## RYK, Tyrosine-protein kinase RYK, Homo sapiens

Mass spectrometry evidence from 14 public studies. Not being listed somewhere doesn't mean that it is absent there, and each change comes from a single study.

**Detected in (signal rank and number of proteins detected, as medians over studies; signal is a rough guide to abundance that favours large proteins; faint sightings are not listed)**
- iPSC-derived neural stem cells (Homo sapiens with Dengue virus): #850 of 1500 (1 study)
- iPSC-derived neural stem cells: #870 of 1500 (1 study)
- iPSC-derived neural stem cells (Homo sapiens with Zika virus): #950 of 1500 (1 study)
- COR-L24 cells: #5600 of 8500 (1 study)

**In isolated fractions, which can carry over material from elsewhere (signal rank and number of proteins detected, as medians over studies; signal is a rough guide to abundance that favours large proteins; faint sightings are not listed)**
- HEK293T cells, lysosomes: #440 of 2700 (1 study)

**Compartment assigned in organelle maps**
- plasma membrane: SGBS preadipocytes

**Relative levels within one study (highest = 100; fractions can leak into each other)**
- BT-549 cells 100, HCC1569 cells 85, HCC70 cells 66, HCC1937 cells 61, down to SK-BR-3 cells 37
- HCC1143 cells 100, HCC38 cells 91, MDA-MB-157 cells 86, SUM149PT cells 65, down to MCF7 cells 45
- BT-549 cells 100, HCC2157 cells 62, MDA-MB-468 cells 55, HCC1599 cells 54, down to MDA-MB-453 cells 34
- NALM-16 cells 100, KARPAS-45 cells 89, ALL-SIL cells 84, TANOUE cells 80, down to Kasumi-2 cells 9

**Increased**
- WEHI-092 (10 µM, 6 h) vs DMSO [human DLD-1 colorectal cancer cells]: 2.3x (n=5)
- WEHI-092 (6 h) vs DMSO [human DLD-1 colorectal adenocarcinoma cells]: 2.3x (n=5)
- 10 mM FAC vs untreated [human Huh7 hepatoma cells]: 2.1x (n=4)
- 1 mM FAC with copper vs untreated [human Huh7 hepatoma cells]: 1.9x (n=4)
- 10 mM FAC with copper vs untreated [human Huh7 hepatoma cells]: 2.5x (n=4)

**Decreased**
- replicative senescence vs proliferative cells [human IMR90 lung fibroblasts]: 1.5x (n=4)
- 8 uM Bortezomib (4 h) vs untreated, proliferative cells [human IMR90 lung fibroblasts]: 1.6x (n=4)
- day 8 vs day 0 of neuronal differentiation [H9 human embryonic stem cells differentiating into induced neurons by NGN2 induction]: 1.8x (n=2)
- day 10 vs day 0 of neuronal differentiation [H9 human embryonic stem cells differentiating into induced neurons by NGN2 induction]: 2.5x (n=2)
- day 12 vs day 0 of neuronal differentiation [H9 human embryonic stem cells differentiating into induced neurons by NGN2 induction]: 1.9x (n=2)

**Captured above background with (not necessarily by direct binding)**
- anti-PD-L1 proximity biotinylation pull-down vs IgG1 isotype control [streptavidin pull-downs of surface proximity-biotinylated proteins from human BLM melanoma cells]: 3.3x (n=3)
- biotinylated glycoproteins vs non-biotinylated background, TECPR2 mutant cells [cell surface of human 293T cells]: quantified only in MUT surface (n=4)

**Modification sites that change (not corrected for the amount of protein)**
- T226 phosphorylation (H0Y8A4): DYRK1A(WT)-SFB overexpression vs parental [human RPE-1 retinal pigment epithelial cells]: 1.8x higher (n=4)
- T226 phosphorylation (H0Y8A4): kinase-dead DYRK1A(K188R)-SFB vs wild-type DYRK1A-SFB overexpression [human RPE-1 retinal pigment epithelial cells]: 2.5x lower (n=4)